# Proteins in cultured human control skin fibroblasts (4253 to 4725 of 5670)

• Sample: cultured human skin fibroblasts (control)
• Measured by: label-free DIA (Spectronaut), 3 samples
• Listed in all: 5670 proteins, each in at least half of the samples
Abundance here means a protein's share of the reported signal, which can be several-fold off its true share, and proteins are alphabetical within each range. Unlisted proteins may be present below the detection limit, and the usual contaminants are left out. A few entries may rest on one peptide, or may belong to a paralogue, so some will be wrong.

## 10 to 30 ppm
gene_name	protein
AIMP1	Aminoacyl tRNA synthase complex-interacting multifunctional protein 1
AKAP13	A-kinase anchor protein 13
ALKBH4	Alpha-ketoglutarate-dependent dioxygenase alkB homolog 4
APOD	Apolipoprotein D
APOO	MICOS complex subunit MIC26
ARHGAP21	Rho GTPase-activating protein 21
ATP13A3	Polyamine-transporting ATPase 13A3
ATP5PD	ATP synthase peripheral stalk subunit d, mitochondrial
ATPAF1	ATP synthase mitochondrial F1 complex assembly factor 1
AUH	Methylglutaconyl-CoA hydratase, mitochondrial
BBS1	BBSome complex member BBS1
BBS7	BBSome complex member BBS7
BRI3BP	BRI3-binding protein
C6orf120	UPF0669 protein C6orf120
C6orf47	Uncharacterized protein C6orf47
C8orf82	UPF0598 protein C8orf82
CARD19	Caspase recruitment domain-containing protein 19
CBX8	Chromobox protein homolog 8
CCNDBP1	Cyclin-D1-binding protein 1
CELF1	CUGBP Elav-like family member 1
CMC1	COX assembly mitochondrial protein homolog
COA7	Cytochrome c oxidase assembly factor 7
COL4A1	Collagen alpha-1(IV) chain
COMMD7	COMM domain-containing protein 7
CROT	Peroxisomal carnitine O-octanoyltransferase
CSDE1	Cold shock domain-containing protein E1
CYHR1	Cysteine and histidine-rich protein 1
DCBLD2	Discoidin, CUB and LCCL domain-containing protein 2
DDA1	DET1- and DDB1-associated protein 1
DDHD2	Triacylglycerol hydrolase DDHD2
DDX24	ATP-dependent RNA helicase DDX24
DFFA	DNA fragmentation factor subunit alpha
DHX40	Probable ATP-dependent RNA helicase DHX40
DNAJC19	Mitochondrial import inner membrane translocase subunit TIM14
DUSP14	Dual specificity protein phosphatase 14
DYRK1A	Dual specificity tyrosine-phosphorylation-regulated kinase 1A
EHHADH	Peroxisomal bifunctional enzyme
EIF4E	Eukaryotic translation initiation factor 4E
ELF1	ETS-related transcription factor Elf-1
ENTPD4	Ectonucleoside triphosphate diphosphohydrolase 4
EXTL2	Exostosin-like 2
FBXO21	F-box only protein 21
FCSK	L-fucose kinase
FHIP2B	FHF complex subunit HOOK-interacting protein 2B
FIG4	Polyphosphoinositide phosphatase
FLCN	Folliculin
GMFG	Glia maturation factor gamma
GSTT2/GSTT2B	Glutathione S-transferase theta-2
GTF2H1	General transcription factor IIH subunit 1
HACD1	Very-long-chain (3R)-3-hydroxyacyl-CoA dehydratase 1
HACD4	Very-long-chain (3R)-3-hydroxyacyl-CoA dehydratase 4
HACL1	2-hydroxyacyl-CoA lyase 1
HAT1	Histone acetyltransferase type B catalytic subunit
HINT2	Adenosine 5'-monophosphoramidase HINT2
HMBS	Porphobilinogen deaminase
IGF1R	Insulin-like growth factor 1 receptor
INTS11	Integrator complex subunit 11
INTS2	Integrator complex subunit 2
ISCA2	Iron-sulfur cluster assembly 2 homolog, mitochondrial
JCAD	Junctional cadherin 5-associated protein
JUN	Transcription factor Jun
KCTD9	BTB/POZ domain-containing protein KCTD9
KIF1B	Kinesin-like protein KIF1B
KRI1	Protein KRI1 homolog
L2HGDH	L-2-hydroxyglutarate dehydrogenase, mitochondrial
LETMD1	LETM1 domain-containing protein 1
LHFPL6	LHFPL tetraspan subfamily member 6 protein
LHPP	Phospholysine phosphohistidine inorganic pyrophosphate phosphatase
LIG4	DNA ligase 4
LMTK2	Serine/threonine-protein kinase LMTK2
LRRC41	Leucine-rich repeat-containing protein 41
MAP3K3	Mitogen-activated protein kinase kinase kinase 3
MAPKAPK2	MAP kinase-activated protein kinase 2
MBD2	Methyl-CpG-binding domain protein 2
MCUB	Calcium uniporter regulatory subunit MCUb, mitochondrial
MED27	Mediator of RNA polymerase II transcription subunit 27
METTL26	Methyltransferase-like 26
MFSD8	Major facilitator superfamily domain-containing protein 8
MLKL	Mixed lineage kinase domain-like protein
MMACHC	Cyanocobalamin reductase / alkylcobalamin dealkylase
MNAT1	CDK-activating kinase assembly factor MAT1
MOCS3	Adenylyltransferase and sulfurtransferase MOCS3
MORC2	ATPase MORC2
MRPL47	Large ribosomal subunit protein uL29m
MTARC2	Mitochondrial amidoxime reducing component 2
NAALADL2	Inactive N-acetylated-alpha-linked acidic dipeptidase-like protein 2
NABP1	SOSS complex subunit B2
NANP	N-acylneuraminate-9-phosphatase
NAV3	Neuron navigator 3
NCOR1	Nuclear receptor corepressor 1
NDC80	Kinetochore protein NDC80 homolog
NDEL1	Nuclear distribution protein nudE-like 1
NIP7	60S ribosome subunit biogenesis protein NIP7 homolog
NKTR	NK-tumor recognition protein
NT5C3A	Cytosolic 5'-nucleotidase 3A
P2RX4	P2X purinoceptor 4
PCDH18	Protocadherin-18
PCMTD1	Protein-L-isoaspartate O-methyltransferase domain-containing protein 1
PDCD2	Programmed cell death protein 2
PDZRN3	E3 ubiquitin-protein ligase PDZRN3
PGGT1B	Geranylgeranyl transferase type-1 subunit beta
PHF2	Lysine-specific demethylase PHF2
PI4KB	Phosphatidylinositol 4-kinase beta
PLEKHM2	Pleckstrin homology domain-containing family M member 2
POFUT2	GDP-fucose protein O-fucosyltransferase 2
POLB	DNA polymerase beta
POLR1E	DNA-directed RNA polymerase I subunit RPA49
POLR3B	DNA-directed RNA polymerase III subunit RPC2
POLR3F	DNA-directed RNA polymerase III subunit RPC6
POP4	Ribonuclease P protein subunit p29
PPP1R11	E3 ubiquitin-protein ligase PPP1R11
PRKAR2B	cAMP-dependent protein kinase type II-beta regulatory subunit
PRKG2	cGMP-dependent protein kinase 2
PSMD11	26S proteasome non-ATPase regulatory subunit 11
PSME4	Proteasome activator complex subunit 4
RAPGEF2	Rap guanine nucleotide exchange factor 2
RBM7	RNA-binding protein 7
REEP4	Receptor expression-enhancing protein 4
RFC4	Replication factor C subunit 4
RGP1	RAB6A-GEF complex partner protein 2
RHBDD2	Rhomboid domain-containing protein 2
RICTOR	Rapamycin-insensitive companion of mTOR
RMND5A	E3 ubiquitin-protein transferase RMND5A
RNF167	E3 ubiquitin-protein ligase RNF167
RNF34	E3 ubiquitin-protein ligase RNF34
RNF5	E3 ubiquitin-protein ligase RNF5
SAFB	Scaffold attachment factor B1
SEMA5A	Semaphorin-5A
SF1	Splicing factor 1
SLC12A6	Solute carrier family 12 member 6
SLC23A2	Solute carrier family 23 member 2
SLC25A15	Mitochondrial ornithine transporter 1
SLC27A3	Long-chain fatty acid transport protein 3
SLC4A2	Anion exchange protein 2
SMARCAD1	SWI/SNF-related matrix-associated actin-dependent regulator of chromatin subfamily A containing DEAD/H box 1
SPAST	Spastin
SPATA2L	Spermatogenesis-associated protein 2-like protein
SPATS2	Spermatogenesis-associated serine-rich protein 2
SPC25	Kinetochore protein Spc25
STARD10	START domain-containing protein 10
STK3	Serine/threonine-protein kinase 3
STK38L	Serine/threonine-protein kinase 38-like
SUGP1	SURP and G-patch domain-containing protein 1
SUMO1	Small ubiquitin-related modifier 1
TANGO6	Transport and Golgi organization protein 6 homolog
TAP2	Antigen peptide transporter 2
TMEM231	Transmembrane protein 231
TNIK	TRAF2 and NCK-interacting protein kinase
TRAPPC13	Trafficking protein particle complex subunit 13
TRIM38	E3 ubiquitin-protein ligase TRIM38
TRMT2A	tRNA (uracil-5-)-methyltransferase homolog A
TRMT61A	tRNA (adenine(58)-N(1))-methyltransferase catalytic subunit TRMT61A
TTC17	Tetratricopeptide repeat protein 17
TTC7A	Tetratricopeptide repeat protein 7A
TUBGCP3	Gamma-tubulin complex component 3
TULP3	Tubby-related protein 3
TXN2	Thioredoxin, mitochondrial
UBE3B	Ubiquitin-protein ligase E3B
URB1	Nucleolar pre-ribosomal-associated protein 1
VPS29	Vacuolar protein sorting-associated protein 29
VPS52	Vacuolar protein sorting-associated protein 52 homolog
XPR1	Solute carrier family 53 member 1
XYLB	Xylulose kinase
ZFYVE19	Abscission/NoCut checkpoint regulator
ZNHIT2	Zinc finger HIT domain-containing protein 2

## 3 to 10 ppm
gene	protein
ABHD17B	Alpha/beta hydrolase domain-containing protein 17B
ABL1	Tyrosine-protein kinase ABL1
ACOT11	Acyl-coenzyme A thioesterase 11
ADAMTS2	A disintegrin and metalloproteinase with thrombospondin motifs 2
ADD3	Gamma-adducin
ADGRL2	Adhesion G protein-coupled receptor L2
ADNP	Activity-dependent neuroprotector homeobox protein
AKAP11	A-kinase anchor protein 11
AKT1S1	Proline-rich AKT1 substrate 1
AMACR	Alpha-methylacyl-CoA racemase
AMDHD2	N-acetylglucosamine-6-phosphate deacetylase
ANKIB1	Ankyrin repeat and IBR domain-containing protein 1
ANKRD50	Ankyrin repeat domain-containing protein 50
ANKRD54	Ankyrin repeat domain-containing protein 54
APLP2	Amyloid beta precursor like protein 2
APRT	Adenine phosphoribosyltransferase
ARHGAP31	Rho GTPase-activating protein 31
ARHGEF12	Rho guanine nucleotide exchange factor 12
ARHGEF18	Rho guanine nucleotide exchange factor 18
ARL10	ADP-ribosylation factor-like protein 10
ATG12	Ubiquitin-like protein ATG12
ATP8B1	Phospholipid-transporting ATPase IC
ATP9B	Probable phospholipid-transporting ATPase IIB
ATRN	Attractin
B4GALT2	Beta-1,4-galactosyltransferase 2
BAG1	BAG family molecular chaperone regulator 1
BAG4	BAG family molecular chaperone regulator 4
BECN1	Beclin-1
BIN3	Bridging integrator 3
BRD1	Bromodomain-containing protein 1
BRD2	Bromodomain-containing protein 2
BRD8	Bromodomain-containing protein 8
C2orf49	Ashwin
C3	Complement C3
CA5B	Carbonic anhydrase 5B, mitochondrial
CAAP1	Caspase activity and apoptosis inhibitor 1
CACTIN	Splicing factor Cactin
CAMKK1	Calcium/calmodulin-dependent protein kinase kinase 1
CASP4	Caspase-4
CBLB	E3 ubiquitin-protein ligase CBL-B
CBLL1	E3 ubiquitin-protein ligase Hakai
CCBE1	Collagen and calcium-binding EGF domain-containing protein 1
CCDC137	Coiled-coil domain-containing protein 137
CCDC71L	Coiled-coil domain-containing protein 71L
CCDC91	Coiled-coil domain-containing protein 91
CDK14	Cyclin-dependent kinase 14
CDK16	Cyclin-dependent kinase 16
CEMIP2	Cell surface hyaluronidase CEMIP2
CHCHD2P9/CHCHD2	Putative coiled-coil-helix-coiled-coil-helix domain-containing protein CHCHD2P9, mitochondrial
CIP2A	Protein CIP2A
CLIC3	Chloride intracellular channel protein 3
CLIP1	CAP-Gly domain-containing linker protein 1
CMSS1	Protein CMSS1
COA6	Cytochrome c oxidase assembly factor 6 homolog
COMMD6	COMM domain-containing protein 6
COQ8B	Atypical kinase COQ8B, mitochondrial
CORO1A	Coronin-1A
CPSF4	Cleavage and polyadenylation specificity factor subunit 4
CPTP	Ceramide-1-phosphate transfer protein
CPXM2	Inactive carboxypeptidase-like protein X2
CREB3L1	Cyclic AMP-responsive element-binding protein 3-like protein 1
CSNK1G1	Casein kinase I isoform gamma-1
CTCF	Transcriptional repressor CTCF
CTDSPL	CTD small phosphatase-like protein
CTH	Cystathionine gamma-lyase
CTU1	Cytoplasmic tRNA 2-thiolation protein 1
CTU2	Cytoplasmic tRNA 2-thiolation protein 2
CUL4B	Cullin-4B
CUSTOS	Protein CUSTOS
CUTC	Copper homeostasis protein cutC homolog
CYB5R4	Cytochrome b5 reductase 4
CYBA	Cytochrome b-245 light chain
DCAF11	DDB1- and CUL4-associated factor 11
DDI2	Protein DDI1 homolog 2
DDX10	Probable ATP-dependent RNA helicase DDX10
DDX20	Probable ATP-dependent RNA helicase DDX20
DGAT1	Diacylglycerol O-acyltransferase 1
DKK1	Dickkopf-related protein 1
DMAC1	Distal membrane-arm assembly complex protein 1
DMAP1	DNA methyltransferase 1-associated protein 1
DNAJC7	DnaJ homolog subfamily C member 7
DPH1	2-(3-amino-3-carboxypropyl)histidine synthase subunit 1
DSEL	Dermatan-sulfate epimerase-like protein
EED	Polycomb protein EED
ESF1	ESF1 homolog
EVI5	Ecotropic viral integration site 5 protein homolog
EVI5L	EVI5-like protein
FAM234A	Protein FAM234A
FAM3A	Protein FAM3A
FAM98C	Protein FAM98C
FARS2	Phenylalanine--tRNA ligase, mitochondrial
FCF1	rRNA-processing protein FCF1 homolog
FERRY3	Ferry endosomal RAB5 effector complex subunit 3
FLYWCH2	FLYWCH family member 2
FNTB	Protein farnesyltransferase subunit beta
FST	Follistatin
FUBP1	Far upstream element-binding protein 1
GGA2	ADP-ribosylation factor-binding protein GGA2
GGA3	ADP-ribosylation factor-binding protein GGA3
GINM1	Glycoprotein integral membrane protein 1
GK	Glycerol kinase
GNPAT	Dihydroxyacetone phosphate acyltransferase
GOLM2	Protein GOLM2
GRB10	Growth factor receptor-bound protein 10
GTF2A1	Transcription initiation factor IIA subunit 1
GTF3C1	General transcription factor 3C polypeptide 1
GUF1	Translation factor GUF1, mitochondrial
HEG1	Protein HEG homolog 1
HLTF	Helicase-like transcription factor
HMG20A	High mobility group protein 20A
IBA57	Iron-sulfur cluster assembly factor IBA57, mitochondrial
IFT20	Intraflagellar transport protein 20 homolog
IFT81	Intraflagellar transport protein 81 homolog
IL6ST	Interleukin-6 receptor subunit beta
ILRUN	Protein ILRUN
INTS14	Integrator complex subunit 14
INTS3	Integrator complex subunit 3
INTS6	Integrator complex subunit 6
IRF2BP1	Interferon regulatory factor 2-binding protein 1
IRS1	Insulin receptor substrate 1
ITPRIP	Inositol 1,4,5-trisphosphate receptor-interacting protein
JPH2	Junctophilin-2
JPT2	Jupiter microtubule associated homolog 2
KATNB1	Katanin p80 WD40 repeat-containing subunit B1
KBTBD2	Kelch repeat and BTB domain-containing protein 2
KCTD21	BTB/POZ domain-containing protein KCTD21
KIF2A	Kinesin-like protein KIF2A
KIN	DNA/RNA-binding protein KIN17
LIMD2	LIM domain-containing protein 2
LMBRD2	G-protein coupled receptor-associated protein LMBRD2
LOXL3	Lysyl oxidase homolog 3
LPIN1	Phosphatidate phosphatase LPIN1
LRCH2	Leucine-rich repeat and calponin homology domain-containing protein 2
LTBR	Tumor necrosis factor receptor superfamily member 3
MAP2K7	Dual specificity mitogen-activated protein kinase kinase 7
MAPDA	N6-Methyl-AMP deaminase
MCC	Colorectal mutant cancer protein
MEAF6	Chromatin modification-related protein MEAF6
MED23	Mediator of RNA polymerase II transcription subunit 23
MED24	Mediator of RNA polymerase II transcription subunit 24
MEN1	Menin
METTL14	N(6)-adenosine-methyltransferase non-catalytic subunit METTL14
METTL3	N(6)-adenosine-methyltransferase catalytic subunit METTL3
MRPL27	Large ribosomal subunit protein bL27m
MRPL42	Large ribosomal subunit protein mL42
MSRA	Mitochondrial peptide methionine sulfoxide reductase
MTG1	Mitochondrial ribosome-associated GTPase 1
MTM1	Myotubularin
MTRR	Methionine synthase reductase
N4BP1	NEDD4-binding protein 1
NAAA	N-acylethanolamine-hydrolyzing acid amidase
NADK	NAD kinase
NAGPA	N-acetylglucosamine-1-phosphodiester alpha-N-acetylglucosaminidase
NCDN	Neurochondrin
NDUFS2	NADH dehydrogenase [ubiquinone] iron-sulfur protein 2, mitochondrial
NECAP1	Adaptin ear-binding coat-associated protein 1
NECTIN3	Nectin-3
NFATC2IP	NFATC2-interacting protein
NHLRC3	NHL repeat-containing protein 3
NID1	Nidogen-1
NOM1	Nucleolar MIF4G domain-containing protein 1
NR2C2	Nuclear receptor subfamily 2 group C member 2
NSUN4	5-cytosine rRNA methyltransferase NSUN4
OSBPL6	Oxysterol-binding protein-related protein 6
OSGEPL1	tRNA N6-adenosine threonylcarbamoyltransferase, mitochondrial
OXSM	3-oxoacyl-[acyl-carrier-protein] synthase, mitochondrial
PABPN1	Polyadenylate-binding protein 2
PAFAH2	Platelet-activating factor acetylhydrolase 2, cytoplasmic
PARP12	Protein mono-ADP-ribosyltransferase PARP12
PBRM1	Protein polybromo-1
PCNT	Pericentrin
PDP1	[Pyruvate dehydrogenase [acetyl-transferring]]-phosphatase 1, mitochondrial
PFKFB2	6-phosphofructo-2-kinase/fructose-2,6-bisphosphatase 2
PFKFB3	6-phosphofructo-2-kinase/fructose-2,6-bisphosphatase 3
PGAP4	GPI-N-acetylgalactosamine transferase PGAP4
PGS1	CDP-diacylglycerol--glycerol-3-phosphate 3-phosphatidyltransferase, mitochondrial
PHACTR2	Phosphatase and actin regulator 2
PHF3	PHD finger protein 3
PHRF1	PHD and RING finger domain-containing protein 1
PIGO	GPI ethanolamine phosphate transferase 3, catalytic subunit
PLCB1	1-phosphatidylinositol 4,5-bisphosphate phosphodiesterase beta-1
PLCD1	1-phosphatidylinositol 4,5-bisphosphate phosphodiesterase delta-1
PNPLA8	Calcium-independent phospholipase A2-gamma
POLDIP3	Polymerase delta-interacting protein 3
POLR2M	DNA-directed RNA polymerase II subunit GRINL1A
POMGNT1	Protein O-linked-mannose beta-1,2-N-acetylglucosaminyltransferase 1
POMGNT2	Protein O-linked-mannose beta-1,4-N-acetylglucosaminyltransferase 2
POMT2	Protein O-mannosyl-transferase 2
POP5	Ribonuclease P/MRP protein subunit POP5
PPFIBP2	Liprin-beta-2
PPIL2	RING-type E3 ubiquitin-protein ligase PPIL2
PPP3CC	Serine/threonine-protein phosphatase 2B catalytic subunit gamma isoform
PPP3R1	Calcineurin subunit B type 1
PRKAG2	5'-AMP-activated protein kinase subunit gamma-2
PRKD2	Serine/threonine-protein kinase D2
PTBP3	Polypyrimidine tract-binding protein 3
PTP4A1	Protein tyrosine phosphatase type IVA 1
PTS	6-pyruvoyl tetrahydrobiopterin synthase
RAB11B	Ras-related protein Rab-11B
RAB11FIP2	Rab11 family-interacting protein 2
RAB27A	Ras-related protein Rab-27A
RAB34	Ras-related protein Rab-34, isoform NARR
RAB43	Ras-related protein Rab-43
RALGPS2	Ras-specific guanine nucleotide-releasing factor RalGPS2
RALY	RNA-binding protein Raly
RAPGEF1	Rap guanine nucleotide exchange factor 1
RASSF8	Ras association domain-containing protein 8
RBM19	Probable RNA-binding protein 19
RBMX2	RNA-binding motif protein, X-linked 2
RBMXL1	RNA binding motif protein, X-linked-like-1
RBSN	Rabenosyn-5
RCOR1	REST corepressor 1
RHOBTB3	Rho-related BTB domain-containing protein 3
RHOQ	Rho-related GTP-binding protein RhoQ
RIC1	Guanine nucleotide exchange factor subunit RIC1
RMDN2	Regulator of microtubule dynamics protein 2
RNASET2	Ribonuclease T2
RNF181	E3 ubiquitin-protein ligase RNF181
RNF214	RING finger protein 214
ROBO1	Roundabout homolog 1
RPUSD2	Pseudouridylate synthase RPUSD2
RRP7A	Ribosomal RNA-processing protein 7 homolog A
RSBN1L	Lysine-specific demethylase RSBN1L
RSPRY1	RING finger and SPRY domain-containing protein 1
RXRA	Retinoic acid receptor RXR-alpha
S100A8	Protein S100-A8
S100A9	Protein S100-A9
SAMTOR	S-adenosylmethionine sensor upstream of mTORC1
SARAF	Store-operated calcium entry-associated regulatory factor
SAV1	Protein salvador homolog 1
SGIP1	SH3-containing GRB2-like protein 3-interacting protein 1
SGMS1	Phosphatidylcholine:ceramide cholinephosphotransferase 1
SH2B1	SH2B adapter protein 1
SH3RF1	E3 ubiquitin-protein ligase SH3RF1
SHKBP1	SH3KBP1-binding protein 1
SLC25A16	Solute carrier family 25 member 16
SLC25A40	Mitochondrial glutathione transporter SLC25A40
SLC35A1	CMP-sialic acid transporter
SLC35A2	UDP-galactose translocator
SLC39A10	Zinc transporter ZIP10
SLC7A6OS	Probable RNA polymerase II nuclear localization protein SLC7A6OS
SLFN11	Schlafen family member 11
SMARCA1	SWI/SNF-related matrix-associated actin-dependent regulator of chromatin subfamily A member 1
SMCHD1	Structural maintenance of chromosomes flexible hinge domain-containing protein 1
SMPDL3A	Cyclic GMP-AMP phosphodiesterase SMPDL3A
SMYD3	Histone-lysine N-methyltransferase SMYD3
SNX14	Sorting nexin-14
SRXN1	Sulfiredoxin-1
STK4	Serine/threonine-protein kinase 4
STX10	Syntaxin-10
SUDS3	Sin3 histone deacetylase corepressor complex component SDS3
TAGLN2	Transgelin-2
TARBP2	RISC-loading complex subunit TARBP2
TBC1D7	TBC1 domain family member 7
TCAF1	TRPM8 channel-associated factor 1
TCEAL4	Transcription elongation factor A protein-like 4
TENT5A	Terminal nucleotidyltransferase 5A
THNSL1	Threonine synthase-like 1
TLE1/TLE4	Transducin-like enhancer protein 1
TMEM126B	Complex I assembly factor TMEM126B, mitochondrial
TMEM223	Transmembrane protein 223
TMEM237	Transmembrane protein 237
TMEM9B	Transmembrane protein 9B
TMPPE	Transmembrane protein with metallophosphoesterase domain
TMSB4X	Thymosin beta-4
TMUB2	Transmembrane and ubiquitin-like domain-containing protein 2
TMX2	Thioredoxin-related transmembrane protein 2
TOMM22	Mitochondrial import receptor subunit TOM22 homolog
TP53BP2	Apoptosis-stimulating of p53 protein 2
TRIM47	E3 ubiquitin-protein ligase TRIM47
TRIM65	E3 ubiquitin-protein ligase TRIM65
TRIOBP	TRIO and F-actin-binding protein
TRIP11	Thyroid receptor-interacting protein 11
TRMT11	tRNA (guanine(10)-N(2))-methyltransferase TRMT11
TTC13	Tetratricopeptide repeat protein 13
TTC7B	Tetratricopeptide repeat protein 7B
TTF2	Transcription termination factor 2
TUBGCP6	Gamma-tubulin complex component 6
TYMS	Thymidylate synthase
UBE2E3	Ubiquitin-conjugating enzyme E2 E3
UBE2J2	Ubiquitin-conjugating enzyme E2 J2
UBR2	E3 ubiquitin-protein ligase UBR2
UBR3	E3 ubiquitin-protein ligase UBR3
UBR4	E3 ubiquitin-protein ligase UBR4
UBR7	Putative E3 ubiquitin-protein ligase UBR7
ULK3	Serine/threonine-protein kinase ULK3
UQCRH	Cytochrome b-c1 complex subunit 6, mitochondrial
USP13	Ubiquitin carboxyl-terminal hydrolase 13
USP53	Ubiquitin carboxyl-terminal hydrolase 53
UXS1	UDP-glucuronic acid decarboxylase 1
VAMP4	Vesicle-associated membrane protein 4
VHL	von Hippel-Lindau disease tumor suppressor
VMA12	Vacuolar ATPase assembly protein VMA12
VPS26C	Vacuolar protein sorting-associated protein 26C
VPS36	Vacuolar protein-sorting-associated protein 36
WAPL	Wings apart-like protein homolog
WNT5B	Protein Wnt-5b
YJU2	Splicing factor YJU2
YTHDF1	YTH domain-containing family protein 1
ZBTB7A	Zinc finger and BTB domain-containing protein 7A
ZC3H18	Zinc finger CCCH domain-containing protein 18
ZCCHC24	Zinc finger CCHC domain-containing protein 24
ZDHHC3	Palmitoyltransferase ZDHHC3
ZMAT2	Zinc finger matrin-type protein 2
ZMIZ1	Zinc finger MIZ domain-containing protein 1
ZMYND11	Zinc finger MYND domain-containing protein 11
ZNF512	Zinc finger protein 512
ZNF800	Zinc finger protein 800